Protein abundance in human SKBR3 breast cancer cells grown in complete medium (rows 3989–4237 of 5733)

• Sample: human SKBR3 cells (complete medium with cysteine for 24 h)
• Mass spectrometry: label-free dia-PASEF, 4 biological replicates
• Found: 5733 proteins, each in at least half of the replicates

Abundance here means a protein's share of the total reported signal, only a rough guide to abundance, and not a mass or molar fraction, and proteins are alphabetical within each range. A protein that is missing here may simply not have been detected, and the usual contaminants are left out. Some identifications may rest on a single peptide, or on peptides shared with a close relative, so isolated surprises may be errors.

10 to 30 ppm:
• AACS – Acetoacetyl-CoA synthetase
• ABCB6 – ATP-binding cassette sub-family B member 6
• ABCC5 – ATP-binding cassette sub-family C member 5
• ABCD3 – ATP-binding cassette sub-family D member 3
• ABHD10 – Palmitoyl-protein thioesterase ABHD10, mitochondrial
• ACOT8 – Acyl-coenzyme A thioesterase 8
• ACOX1 – Peroxisomal acyl-coenzyme A oxidase 1
• AJUBA – LIM domain-containing protein ajuba
• AKR7A3 – Aldo-keto reductase family 7 member A3
• ALDH6A1 – Methylmalonate-semialdehyde/malonate-semialdehyde dehydrogenase [acylating], mitochondrial
• ARHGEF11 – Rho guanine nucleotide exchange factor 11
• ARMC6 – Armadillo repeat-containing protein 6
• ASCC2 – Activating signal cointegrator 1 complex subunit 2
• ATP2B1 – Plasma membrane calcium-transporting ATPase 1
• ATXN3 – Ataxin-3
• AXIN1 – Axin-1
• BAG4 – BAG family molecular chaperone regulator 4
• BIRC2 – Baculoviral IAP repeat-containing protein 2
• BLOC1S1 – Biogenesis of lysosome-related organelles complex 1 subunit 1
• BLTP3A – Bridge-like lipid transfer protein family member 3A
• BRD3 – Bromodomain-containing protein 3
• C1D – Nuclear nucleic acid-binding protein C1D
• C2CD2L – Phospholipid transfer protein C2CD2L
• C5orf24 – UPF0461 protein C5orf24
• CACUL1 – CDK2-associated and cullin domain-containing protein 1
• CASKIN2 – Caskin-2
• CASP2 – Caspase-2
• CCDC186 – Coiled-coil domain-containing protein 186
• CDAN1 – Codanin-1
• CDC37L1 – Hsp90 co-chaperone Cdc37-like 1
• CDC42BPA – Serine/threonine-protein kinase MRCK alpha
• CDK5 – Cyclin-dependent kinase 5
• CDR2 – Cerebellar degeneration-related protein 2
• CENPB – Major centromere autoantigen B
• CHD1L – Chromodomain-helicase-DNA-binding protein 1-like
• CHLSN – Protein cholesin
• CHMP6 – Charged multivesicular body protein 6
• CIAO2A – Cytosolic iron-sulfur assembly component 2A
• CLPB – Mitochondrial disaggregase
• COA3 – Cytochrome c oxidase assembly factor 3 homolog, mitochondrial
• COPRS – Coordinator of PRMT5 and differentiation stimulator
• CRLF3 – Cytokine receptor-like factor 3
• CSNK1A1 – Casein kinase I isoform alpha
• CTIF – CBP80/20-dependent translation initiation factor
• DAP3 – Small ribosomal subunit protein mS29
• DAPP1 – Dual adapter for phosphotyrosine and 3-phosphotyrosine and 3-phosphoinositide
• DAXX – Death domain-associated protein 6
• DCAF13 – DDB1- and CUL4-associated factor 13
• DCAF8 – DDB1- and CUL4-associated factor 8
• DDX18 – ATP-dependent RNA helicase DDX18
• DDX55 – ATP-dependent RNA helicase DDX55
• DDX59 – Probable ATP-dependent RNA helicase DDX59
• DICER1 – Endoribonuclease Dicer
• DNAJC1 – DnaJ homolog subfamily C member 1
• DRG1 – Developmentally-regulated GTP-binding protein 1
• DRG2 – Developmentally-regulated GTP-binding protein 2
• DVL2 – Segment polarity protein dishevelled homolog DVL-2
• DVL3 – Segment polarity protein dishevelled homolog DVL-3
• EGLN1 – Egl nine homolog 1
• EHMT1 – Histone-lysine N-methyltransferase EHMT1
• ELMO2 – Engulfment and cell motility protein 2
• ENG – Endoglin
• ENTR1 – Endosome-associated-trafficking regulator 1
• EP400 – E1A-binding protein p400
• EXOC4 – Exocyst complex component 4
• EXOSC4 – Exosome complex component RRP41
• FAM210B – Protein FAM210B, mitochondrial
• FDXR – NADPH:adrenodoxin oxidoreductase, mitochondrial
• FGD3 – FYVE, RhoGEF and PH domain-containing protein 3
• FIZ1 – Flt3-interacting zinc finger protein 1
• FKBP5 – Peptidyl-prolyl cis-trans isomerase FKBP5
• FRMD4A – FERM domain-containing protein 4A
• GALNT6 – Polypeptide N-acetylgalactosaminyltransferase 6
• GGPS1 – Geranylgeranyl pyrophosphate synthase
• GIGYF1 – GRB10-interacting GYF protein 1
• GINS4 – DNA replication complex GINS protein SLD5
• GLRX2 – Glutaredoxin-2, mitochondrial
• GMPR2 – GMP reductase 2
• GNB4 – Guanine nucleotide-binding protein subunit beta-4
• GOLPH3L – Golgi phosphoprotein 3-like
• GSK3B – Glycogen synthase kinase-3 beta
• HABP4 – Intracellular hyaluronan-binding protein 4
• HACD3 – Very-long-chain (3R)-3-hydroxyacyl-CoA dehydratase 3
• HDAC1 – Histone deacetylase 1
• HMG20B – SWI/SNF-related matrix-associated actin-dependent regulator of chromatin subfamily E member 1-related
• HMGN2/HMGN3 – Non-histone chromosomal protein HMG-17
• HNMT – Histamine N-methyltransferase
• HOXC13 – Homeobox protein Hox-C13
• IFT20 – Intraflagellar transport protein 20 homolog
• ILRUN – Protein ILRUN
• ING5 – Inhibitor of growth protein 5
• ITCH – E3 ubiquitin-protein ligase Itchy homolog
• ITGB4 – Integrin beta-4
• KANK2 – KN motif and ankyrin repeat domain-containing protein 2
• KIF13A – Kinesin-like protein KIF13A
• KIFBP – KIF-binding protein
• KYNU – Kynureninase
• LIN37 – Protein lin-37 homolog
• LMBRD2 – G-protein coupled receptor-associated protein LMBRD2
• LRCH3 – DISP complex protein LRCH3
• LRRC41 – Leucine-rich repeat-containing protein 41
• LRSAM1 – E3 ubiquitin-protein ligase LRSAM1
• LSS – Lanosterol synthase
• LYSMD1 – LysM and putative peptidoglycan-binding domain-containing protein 1
• MAP3K2 – Mitogen-activated protein kinase kinase kinase 2
• MAP7D3 – MAP7 domain-containing protein 3
• MARK3 – MAP/microtubule affinity-regulating kinase 3
• MBNL2 – Muscleblind-like protein 2
• MED22 – Mediator of RNA polymerase II transcription subunit 22
• MED28 – Mediator of RNA polymerase II transcription subunit 28
• MED30 – Mediator of RNA polymerase II transcription subunit 30
• METTL14 – N(6)-adenosine-methyltransferase non-catalytic subunit METTL14
• METTL26 – Methyltransferase-like 26
• MICU1 – Calcium uptake protein 1, mitochondrial
• MIOS – GATOR2 complex protein MIOS
• MIPEP – Mitochondrial intermediate peptidase
• MKRN1 – E3 ubiquitin-protein ligase makorin-1
• MRPL1 – Large ribosomal subunit protein uL1m
• MRPL2 – Large ribosomal subunit protein uL2m
• MRPL35 – Large ribosomal subunit protein bL35m
• MRPL45 – Large ribosomal subunit protein mL45
• MRPS17 – Small ribosomal subunit protein uS17m
• MT1F – Metallothionein-1F
• MTMR2 – Phosphatidylinositol-3,5-bisphosphate 3-phosphatase MTMR2
• MTMR6 – Phosphatidylinositol-3,5-bisphosphate 3-phosphatase MTMR6
• MYH10 – Myosin-10
• MYO5A – Unconventional myosin-Va
• NAA25 – N-alpha-acetyltransferase 25, NatB auxiliary subunit
• NANOS1 – Nanos homolog 1
• NBEAL2 – Neurobeachin-like protein 2
• NCKAP1 – Nck-associated protein 1
• NDUFA10 – NADH dehydrogenase [ubiquinone] 1 alpha subcomplex subunit 10, mitochondrial
• NDUFA6 – NADH dehydrogenase [ubiquinone] 1 alpha subcomplex subunit 6
• NDUFB4 – NADH dehydrogenase [ubiquinone] 1 beta subcomplex subunit 4
• NDUFS7 – NADH dehydrogenase [ubiquinone] iron-sulfur protein 7, mitochondrial
• NDUFV1 – NADH dehydrogenase [ubiquinone] flavoprotein 1, mitochondrial
• NELFB – Negative elongation factor B
• NELFCD – Negative elongation factor C/D
• NF2 – Merlin
• NLN – Neurolysin, mitochondrial
• NOL11 – Nucleolar protein 11
• NOTCH1 – Neurogenic locus notch homolog protein 1
• NOTCH3 – Neurogenic locus notch homolog protein 3
• NR2C2AP – Nuclear receptor 2C2-associated protein
• NSL1 – Kinetochore-associated protein NSL1 homolog
• NUMBL – Numb-like protein
• OTUD7B – OTU domain-containing protein 7B
• PALS1 – Protein PALS1
• PCCA – Propionyl-CoA carboxylase alpha chain, mitochondrial
• PDPK1 – 3-phosphoinositide-dependent protein kinase 1
• PEF1 – Peflin
• PEG10 – Retrotransposon-derived protein PEG10
• PELO – Protein pelota homolog
• PEPD – Xaa-Pro dipeptidase
• PEX6 – Peroxisomal ATPase PEX6
• POLB – DNA polymerase beta
• POM121B – Putative nuclear envelope pore membrane protein POM 121B
• PPFIA3 – Liprin-alpha-3
• PPIL2 – RING-type E3 ubiquitin-protein ligase PPIL2
• PPP1R14C – Protein phosphatase 1 regulatory subunit 14C
• PPP3CC – Serine/threonine-protein phosphatase 2B catalytic subunit gamma isoform
• PPP4R3B – Serine/threonine-protein phosphatase 4 regulatory subunit 3B
• PRCP – Lysosomal Pro-X carboxypeptidase
• PRKACA – cAMP-dependent protein kinase catalytic subunit alpha
• PRMT3 – Protein arginine N-methyltransferase 3
• PRNP – Major prion protein
• PTGES – Prostaglandin E synthase
• PTGES2 – Prostaglandin E synthase 2
• PTGR2 – Prostaglandin reductase 2
• PTPN13 – Tyrosine-protein phosphatase non-receptor type 13
• PTPRJ – Receptor-type tyrosine-protein phosphatase eta
• RAB4A – Ras-related protein Rab-4A
• RBM15B – Putative RNA-binding protein 15B
• RECQL – ATP-dependent DNA helicase Q1
• RFC4 – Replication factor C subunit 4
• RFX5 – DNA-binding protein RFX5
• RFXAP – Regulatory factor X-associated protein
• RIPK1 – Receptor-interacting serine/threonine-protein kinase 1
• RLF – Zinc finger protein Rlf
• RPAP2 – Putative RNA polymerase II subunit B1 CTD phosphatase RPAP2
• RRAS – Ras-related protein R-Ras
• RTCA – RNA 3'-terminal phosphate cyclase
• SARS2 – Serine--tRNA ligase, mitochondrial
• SAV1 – Protein salvador homolog 1
• SCD – Stearoyl-CoA desaturase
• SCO1 – Protein SCO1 homolog, mitochondrial
• SCRN3 – Secernin-3
• SCYL3 – Protein-associating with the carboxyl-terminal domain of ezrin
• SENP6 – Sentrin-specific protease 6
• SF3B6 – Splicing factor 3B subunit 6
• SGSM3 – Small G protein signaling modulator 3
• SH3D19 – SH3 domain-containing protein 19
• SHB – SH2 domain-containing adapter protein B
• SLC26A8 – Testis anion transporter 1
• SLC35B2 – Adenosine 3'-phospho 5'-phosphosulfate transporter 1
• SLC4A7 – Sodium bicarbonate cotransporter 3
• SLC7A6OS – Probable RNA polymerase II nuclear localization protein SLC7A6OS
• SMARCAD1 – SWI/SNF-related matrix-associated actin-dependent regulator of chromatin subfamily A containing DEAD/H box 1
• SMG9 – Nonsense-mediated mRNA decay factor SMG9
• SMIM20 – Small integral membrane protein 20
• SNTB2 – Beta-2-syntrophin
• SNX27 – Sorting nexin-27
• SP2 – Transcription factor Sp2
• SP6 – Transcription factor Sp6
• SPCS3 – Signal peptidase complex subunit 3
• SPDL1 – Protein Spindly
• SPNS1 – Protein spinster homolog 1
• SPRYD4 – SPRY domain-containing protein 4
• SQLE – Squalene monooxygenase
• SS18L2 – SS18-like protein 2
• STAT2 – Signal transducer and activator of transcription 2
• STX17 – Syntaxin-17
• STXBP2 – Syntaxin-binding protein 2
• SUN2 – SUN domain-containing protein 2
• SYNGR1 – Synaptogyrin-1
• TAF5 – Transcription initiation factor TFIID subunit 5
• THG1L – Probable tRNA(His) guanylyltransferase
• TIMMDC1 – Complex I assembly factor TIMMDC1, mitochondrial
• TMCO1 – Calcium load-activated calcium channel
• TMED2 – Transmembrane emp24 domain-containing protein 2
• TMEM115 – Transmembrane protein 115
• TMEM30B – Cell cycle control protein 50B
• TMEM38B – Trimeric intracellular cation channel type B
• TMT1A – Thiol S-methyltransferase TMT1A
• TMUB1 – Transmembrane and ubiquitin-like domain-containing protein 1
• TNRC18 – Trinucleotide repeat-containing gene 18 protein
• TRAPPC14 – Trafficking protein particle complex subunit 14
• TSC22D2 – TSC22 domain family protein 2
• TTC36 – Tetratricopeptide repeat protein 36
• TTC39A – Tetratricopeptide repeat protein 39A
• UBR1 – E3 ubiquitin-protein ligase UBR1
• USE1 – Vesicle transport protein USE1
• USP6NL – USP6 N-terminal-like protein
• VMA12 – Vacuolar ATPase assembly protein VMA12
• VMA21 – Vacuolar ATPase assembly integral membrane protein VMA21
• WDR4 – tRNA (guanine-N(7)-)-methyltransferase non-catalytic subunit WDR4
• WDR89 – WD repeat-containing protein 89
• WDR91 – WD repeat-containing protein 91
• XPOT – Exportin-T
• XYLB – Xylulose kinase
• ZC3H7B – Zinc finger CCCH domain-containing protein 7B
• ZCCHC9 – Zinc finger CCHC domain-containing protein 9
• ZFP64 – Zinc finger protein 64
• ZNF446 – Zinc finger protein 446
• ZNF580 – Zinc finger protein 580
• ZNF609 – Zinc finger protein 609
• ZNF668 – Zinc finger protein 668
• ZNHIT2 – Zinc finger HIT domain-containing protein 2
• ZZEF1 – Zinc finger ZZ-type and EF-hand domain-containing protein 1